Atpaf2, ATP synthase mitochondrial F1 complex assembly factor 2, Mus musculus

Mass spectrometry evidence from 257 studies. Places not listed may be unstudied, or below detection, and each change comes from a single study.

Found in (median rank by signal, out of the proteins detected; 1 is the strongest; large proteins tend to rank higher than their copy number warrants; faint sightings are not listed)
• adipose tissue	no. 1100 of 6500 (1 study)
• right ventricle	no. 1100 of 4900 (3 studies, 770 to 2200)
• brown adipose tissue	no. 1100 of 4300 (11 studies, middle half 1000 to 1200)
• left ventricle	no. 1300 of 4800 (5 studies, 950 to 2100)
• cardiomyocytes	no. 1200 of 3900 (2 studies, 660 to 1700)
• skeletal muscle fibers	no. 960 of 1800 (1 study)
• heart infarct border zone	no. 1200 of 2900 (1 study)
• intestinal epithelial cells	no. 2300 of 7300 (1 study)
• heart left ventricle	no. 1800 of 4600 (4 studies, 1000 to 3000)
• heart	no. 1800 of 4300 (26 studies, middle half 1500 to 2100)
• diaphragm	no. 2200 of 6100 (1 study)
• C2C12 myotubes	no. 1800 of 3600 (1 study)
• colon epithelium (Mus musculus with Citrobacter rodentium)	no. 2500 of 6300 (1 study)
• hepatoma cells	no. 2900 of 8600 (1 study)
• left atrium	no. 2300 of 5300 (2 studies, 1400 to 3200)
• subcutaneous adipose tissue	no. 3000 of 8700 (1 study)
• Th2 cells	no. 2700 of 7200 (1 study)
• right atrium	no. 2500 of 5500 (2 studies, 1500 to 3400)
• KP-1 cells	no. 2000 of 3600 (1 study)
• tibialis anterior muscle	no. 1800 of 3000 (1 study)
• soleus muscle	no. 2300 of 4800 (5 studies, 1600 to 2600)
• hematopoietic progenitor cells	no. 2700 of 6600 (1 study)
• kidney tubules	no. 2700 of 6100 (2 studies, 2400 to 3000)
• gastric epithelial cells	no. 2300 of 4400 (1 study)
• kidney	no. 2700 of 5800 (16 studies, middle half 2400 to 3900)
• hepatocytes	no. 3000 of 6600 (3 studies, 1200 to 3200)
• KPK cells	no. 2200 of 3700 (1 study)
• quadriceps muscle	no. 2500 of 4700 (2 studies, 2000 to 3000)
• gonadal adipose tissue	no. 3000 of 6400 (1 study)
• BV-2 cells	no. 3200 of 7100 (2 studies, 3000 to 3300)
• Ba/F3 cells	no. 2800 of 5300 (2 studies, 2700 to 2900)
• cortex	no. 3100 of 6700 (1 study)
• visceral adipose tissue	no. 3600 of 8700 (1 study)
• colon	no. 3700 of 9400 (2 studies, 3600 to 3900)
• gonadal white adipocytes	no. 3400 of 7600 (1 study)
• skeletal muscle	no. 2400 of 3800 (7 studies, 1600 to 3900)
• N9 microglia	no. 3100 of 6300 (1 study)
• liver	no. 3000 of 5800 (43 studies, middle half 2400 to 3500)
• colon epithelial cells	no. 3300 of 6800 (3 studies, 2300 to 3500)
• B16-F10 cells	no. 3500 of 7400 (1 study)
• iKras PDAC cells	no. 2900 of 5100 (1 study)
• lung adenocarcinoma cells	no. 3100 of 5500 (1 study)
• primary myoblasts	no. 2700 of 4100 (1 study)
• neural progenitor cells	no. 3400 of 6300 (1 study)
• LLC cells	no. 3200 of 5500 (1 study)
• cardiac outflow tract	no. 3400 of 6200 (1 study)
• CD4+ T cells	no. 3300 of 6100 (3 studies, 2800 to 4200)
• T-cell blasts	no. 2800 of 4100 (1 study)
• subcutaneous white adipose tissue	no. 3600 of 7100 (2 studies, 3100 to 4100)
• kidney medullary cells	no. 2800 of 4200 (1 study)
• retina	no. 3700 of 7300 (1 study)
• IMG microglial cells	no. 3800 of 7700 (2 studies, 3400 to 4300)
• gastrocnemius muscle	no. 3000 of 4700 (2 studies, 2800 to 3200)
• gastruloids	no. 3100 of 5000 (1 study)
• stomach	no. 3900 of 7700 (3 studies, 3300 to 4200)
• pancreatic cancer cells	no. 3800 of 7100 (1 study)
• epididymal white adipose tissue	no. 3500 of 6200 (3 studies, 2900 to 3700)
• cytotoxic T cells	no. 3700 of 6800 (3 studies, 3600 to 4000)
• sperm	no. 2900 of 4200 (1 study)
• neuroblastoma tumor	no. 4100 of 8200 (2 studies, 2700 to 5500)
• CD8+ T cells	no. 3900 of 7100 (8 studies, middle half 3300 to 4600)
• pancreatic cancer organoids	no. 3300 of 5100 (1 study)
• hippocampus	no. 3900 of 6800 (3 studies, 3000 to 5900)
• MutuDC cells	no. 3800 of 6400 (1 study)
• ML-1 cells	no. 3900 of 7000 (1 study)
• spinal cord stem cell cultures	no. 4100 of 7700 (1 study)
• midbrain	no. 3400 of 5100 (1 study)
• embryonic stem cells	no. 3700 of 6000 (12 studies, middle half 3200 to 4600)
• spleen	no. 4400 of 8300 (2 studies, 4300 to 4600)
• activated splenocytes	no. 3500 of 5000 (1 study)
• proximal colon	no. 3800 of 5900 (1 study)
• bEnd.3 cells	no. 3700 of 5600 (1 study)
• bone marrow-derived macrophages	no. 4400 of 7800 (1 study)
• pancreatic islets	no. 4600 of 8500 (2 studies, 4200 to 4900)
• primary neurons	no. 4800 of 9200 (1 study)
• hypothalamus	no. 4000 of 6300 (3 studies, 3900 to 4300)
• splenic red pulp macrophages	no. 4000 of 6400 (1 study)
• brain	no. 4200 of 6700 (9 studies, middle half 4100 to 4600)
• mIMCD3 cells	no. 3800 of 5400 (1 study)
• LM3 cells	no. 3900 of 5800 (1 study)
• cortical neurons	no. 4100 of 6500 (2 studies, 3700 to 4500)
• astrocytes	no. 4000 of 6200 (1 study)
• Hepa 1-6 cells	no. 4000 of 6100 (2 studies, 3000 to 5000)
• γδT17 cells	no. 4000 of 6100 (1 study)
• thymus	no. 4600 of 7800 (3 studies, 2400 to 5400)
• E0771 cells	no. 4000 of 6000 (1 study)
• cerebellum	no. 4300 of 6800 (2 studies, 3800 to 4800)
• small intestine	no. 4300 of 6900 (1 study)
• T cells	no. 4500 of 7400 (1 study)
• NSC-34 cells	no. 4200 of 6300 (1 study)
• neural retina	no. 4200 of 6200 (2 studies, 3400 to 5000)
• B cells	no. 4600 of 7500 (1 study)
• spermatocytes	no. 4500 of 7000 (1 study)
• immortalized bone marrow-derived macrophages	no. 4300 of 6300 (1 study)
• striatum	no. 4700 of 7700 (2 studies, 3400 to 6000)
• ileum	no. 4200 of 6100 (1 study)
• activated B cells	no. 4700 of 7800 (2 studies, 4300 to 5100)
• NIH-3T3 cells	no. 4400 of 6800 (2 studies, 4200 to 4700)
• ovary	no. 4800 of 7900 (1 study)
• cortical astrocytes	no. 4400 of 6500 (1 study)
• thalamus	no. 5100 of 8800 (1 study)
• blood progenitor cells	no. 5000 of 8300 (1 study)
• embryonic fibroblasts	no. 5100 of 8500 (4 studies, 4500 to 5300)
• intestine	no. 5000 of 8000 (1 study)
• lung	no. 5500 of 9100 (2 studies, 5300 to 5600)
• testis	no. 5300 of 8600 (3 studies, 4500 to 5500)
• fibroblasts	no. 5200 of 7900 (1 study)
• cerebral cortex	no. 4900 of 7200 (3 studies, 4700 to 5800)
• podocytes	no. 5000 of 7400 (1 study)
• anterior presomitic mesoderm	no. 5000 of 7500 (1 study)
• glomeruli	no. 5800 of 9700 (1 study)
• somites	no. 5100 of 7500 (1 study)
• kidney glomerulus	no. 5600 of 8800 (1 study)
• posterior presomitic mesoderm	no. 5200 of 7400 (1 study)
• pancreas	no. 5200 of 7400 (2 studies, 4800 to 5500)
• MIN6 cells	no. 5800 of 8300 (1 study)

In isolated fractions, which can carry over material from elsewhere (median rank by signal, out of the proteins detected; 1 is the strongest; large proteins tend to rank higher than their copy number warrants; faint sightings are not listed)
• heart, mitochondria	no. 320 of 2400 (2 studies, 300 to 350)
• brown adipocytes, mitochondria	no. 640 of 3200 (1 study)
• liver, cytoplasm	no. 1800 of 6600 (1 study)
• bone marrow, membranes	no. 2200 of 8900 (1 study)
• small intestinal epithelial cells, membranes	no. 1800 of 6400 (1 study)

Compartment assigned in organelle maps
• mitochondrion	liver, E14TG2a cells

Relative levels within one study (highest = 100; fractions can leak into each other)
• right ventricle 100, left ventricle 88, left atrium 40, right atrium 38
• kidney 100, thymus 12, spleen 9
• BV-2 cells 100, cultured microglia 14, microglia 4
• heart 100, gonadal adipose tissue 84, subcutaneous white adipose tissue 80, stomach 57, down to lung 17
• fractions of neural stem cells: nucleus 100, whole 36, cytosol 32
• fractions of 4T1 cells: blebbisomes 100, motile vesicles 27, 2800 g pellet 22, large extracellular vesicles 9, down to small extracellular vesicles 2

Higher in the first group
• LPS + IL-4 stimulation vs naive, in primary B cells from mouse lymph nodes, activated in culture: 7x (n=3)
• activated vs naive, in primary B cells from mouse lymph nodes: 3.8x (n=3)
• LPS and IL-4 (24 h) vs naive, in CD19+ B cells sorted from lymph nodes of adult C57BL/6 mice: 2.2x (n=3)
• TLR9 ligand added vs none, in wild-type B cells stimulated with anti-IgM and anti-CD40, in splenic CD23+ B cells from mice, purified and stimulated in vitro: 1.4x (n=4)
• TLR9 ligand added vs none, in Rock1 knockout B cells stimulated with anti-IgM and anti-CD40, in splenic CD23+ B cells from mice, purified and stimulated in vitro: 1.4x (n=4)
• anti-CD40 (40 h) vs naive, in B cells purified from lymph nodes of adult C57BL/6 mice: 1.9x (n=3)
• anti-CD40 + IL-4 (40 h) vs naive, in B cells purified from lymph nodes of adult C57BL/6 mice: 3.1x (n=3)
• anti-IgM (40 h) vs naive, in B cells purified from lymph nodes of adult C57BL/6 mice: 3.5x (n=3)
• anti-IgM + anti-CD40 (40 h) vs naive, in B cells purified from lymph nodes of adult C57BL/6 mice: 3.9x (n=3); this study has 2 more such comparisons
• cold (6 °C) for 7 days vs thermoneutrality (30 °C), in crude mitochondrial fraction from brown adipose tissue of adult mice: 2.3x (n=3)
• 12 weeks high-fat diet vs chow diet, in wild type, in brown adipose tissue of mice: 2.3x (n=4)
• CD3/CD28 stimulation for 48 h vs not stimulated, Foxk1 knockout, in CD8+ T cells from wild-type mice: 1.5x (n=4)
• ZNG1 mutant vs wild type, both with Beng50, in cultured mouse cells with mutant ZNG1 vs cultured mouse cells with wild-type ZNG1: 2x (n=4)
• day 3 vs day 0 of reprogramming, CYLD-deficient, in mouse embryonic fibroblasts and early iPSC colonies during reprogramming with Yamanaka factors: 1.8x (n=3)
• epiblast-like stem cells (72 h) vs 2iL ground state, in mouse E14Tg2a embryonic stem cells: 1.6x (n=3)
• 2iL to serum/LIF for 7 days vs 2iL, in mouse E14Tg2a embryonic stem cells: 1.6x (n=3)
• COX10 knockout vs wild type, in gastrocnemius muscle of adult male mice: 2.1x (n=3)
• high-fat diet-induced obesity vs chow-fed control, in inguinal white adipose tissue of adult male C57BL/6J mice: 1.9x (n=5)
• 4 weeks vs 1 week of age, in kidney of C57BL/6J mice: 1.7x (n=10)
• Apc/Smad4 intestinal cancer cachexia vs wild-type littermates, females, in liver of C57BL/6N-background mice: 2x (n=2)
• IMT vs vehicle, both on a chow diet, in ultrapure mitochondria isolated from liver of adult male C57BL/6N mice on a chow diet: 1.6x (n=3)
• IMT vs vehicle, both on a high-fat diet, in ultrapure mitochondria isolated from liver of adult male C57BL/6N mice on a high-fat diet: 1.8x (n=3)
• liver-specific Lonp1 knockout vs wild type, in liver of mice: 2.1x (n=3)
• p62 T352A knock-in vs p62 wild type, both with hepatocyte Atg7 knockout, in cytoplasmic fraction of livers from 3-month-old C57BL/6 mice: 2.1x
• Ndufs4 knockout vs non-targeting control, in allograft tumors of mouse melanoma cells grown in C57BL/6 mice: 1.7x (n=4)
• 24 h 2D culture of primary hepatocytes vs whole liver, in primary hepatocytes isolated from liver of adult male C57BL/6NTac mice and 2D-cultured vs liver of adult male C57BL/6NTac mice: 2.1x (n=8)
• PolgA mtDNA mutator vs wild type, both sedentary, in striatum of 30-week-old male mice: 1.3x (n=4)
• cold (5 °C) vs thermoneutral (30 °C), 3 weeks, in subcutaneous white adipose tissue of male C57BL/6J mice: 2.7x (n=5)

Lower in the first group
• MYCi361 vs untreated, both activated, in primary B cells from mouse lymph nodes: 2.1x (n=3)
• adenine-induced chronic kidney disease vs control diet, both vehicle-treated, in tibial bone marrow of adult male C57BL/6JCrl mice: 1.7x (n=5)
• Compound 27 Elovl1 inhibitor (7 days) vs vehicle, in membrane fraction of bone marrow cells from INR leukemic mice co-cultured with bone marrow endothelial cells: 1.9x (n=3)
• sorafenib vs DMSO, in C2C12 mouse myotubes: 1.8x (n=3)
• Usp30 knockout vs wild type, IL-2 maintained, in in vitro activated cytotoxic T lymphocytes from mouse, maintained in IL-2: 3.6x (n=4)
• Usp30 knockout vs wild type, both restimulated with anti-CD3 for 4.5 h, in in vitro activated cytotoxic T lymphocytes from mouse, maintained in IL-2: 4.9x (n=4)
• Usp30 knockout vs wild type, both restimulated with anti-CD3 for 4.5 h plus cycloheximide, in in vitro activated cytotoxic T lymphocytes from mouse, maintained in IL-2: 4.6x (n=4)
• medium from Atg7 knockout adipocytes vs medium from wild type adipocytes, both on high-fat diet, in medium conditioned for 24 h by gonadal white adipose tissue adipocytes from high-fat-diet-fed mice: 2.2x (n=4)
• Rbm20 P635L knock-in vs wild type, in NP-40 soluble fraction of left ventricles of 14-17 week old mice: 1.4x (n=6)
• Rbm20 R636Q knock-in vs wild type, in NP-40 soluble fraction of left ventricles of 14-17 week old mice: 1.5x (n=6)
• hepatocyte-specific HyD-LIR-Venus expression (Alb-Cre) vs HyD-LIR flox/flox control without Cre, in livers of 5-week-old HyD-LIR flox/flox mice: 1.6x
• hepatocyte-specific Atg7 knockout vs control, in cytoplasmic fraction of livers from 3-month-old C57BL/6 mice: 2.8x
• hepatocyte Atg7 knockout with p62 S351A vs control, in cytoplasmic fraction of livers from 3-month-old C57BL/6 mice: 2.1x
• Neisseria OMVs (50 µg/mL, 24 h) vs PBS, in mouse macrophages in culture: 1.6x (n=3)
• Pkp2 conditional knockout vs control, in right ventricle of mice: 1.5x (n=5)

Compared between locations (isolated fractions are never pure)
• MoVes vs small EVs, in extracellular vesicles from mouse 4T1 breast cancer cells: 18x higher (n=3)
• MoVes vs large EVs, in extracellular vesicles from mouse 4T1 breast cancer cells: 2.7x higher (n=3)
• dorsal spinal cord vs dorsal root ganglia, in Mus musculus: 2.5x higher (n=6)
• kidney vs brain, in Mus musculus: 1.7x higher (n=2)
• left atrium vs left ventricle, in heart tissue of mice: 2.2x lower (n=3)
• liver vs brain, in Mus musculus: 1.7x higher (n=2)
• nucleus vs whole cell input, in mouse neural stem cells: 2.7x higher (n=4)
• nucleus vs cytosol, in mouse neural stem cells: 3.1x higher (n=4)
• right atrium vs right ventricle, in heart tissue of mice: 2.6x lower (n=3)
• TIS vs parental cell lysate, in Mus musculus T-cell blasts: 6x higher (n=3)
• TIS vs parental cell lysate, in Mus musculus T-cell blasts: 4.9x higher (n=3)